# Metabolonic lactone sulfate

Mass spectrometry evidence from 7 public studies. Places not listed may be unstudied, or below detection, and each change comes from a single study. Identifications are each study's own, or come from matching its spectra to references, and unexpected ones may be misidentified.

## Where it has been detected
blood plasma (Homo sapiens): 7 studies

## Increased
obesity without neuropathy vs lean controls [blood plasma of obese adults vs blood plasma of lean adults without neuropathy]: 3x (n=43)
obese with neuropathy vs lean controls [blood plasma of obese adults vs blood plasma of lean adults without neuropathy]: 2.8x (n=43)